## WaRThog (Hedgehog-like family) (wrt-2) in Caenorhabditis elegans

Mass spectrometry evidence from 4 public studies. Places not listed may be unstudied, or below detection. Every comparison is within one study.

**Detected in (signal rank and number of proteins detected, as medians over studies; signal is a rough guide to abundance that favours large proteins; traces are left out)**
larva  no. 1800 of 3300 (1 study)
whole animal  no. 2900 of 4300 (1 study)

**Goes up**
whole daf-2(e1370) mutant Caenorhabditis elegans larvae | L3 larvae (exiting dauer) vs dauer larvae | quantified only in L3 larva (n=3)
whole Caenorhabditis elegans worms | ufd-3 mutant vs wild type | 4.4x (n=3)

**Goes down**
insoluble fraction of lysate from non-synchronized hsp-17 deletion Caenorhabditis elegans heated at 37 °C | added Hsp16.2 vs no added chaperone | quantified only in lysate alone (n=4)
insoluble fraction of lysate from non-synchronized hsp-17 deletion Caenorhabditis elegans heated at 37 °C | added Sip1 vs no added chaperone | quantified only in lysate alone (n=4)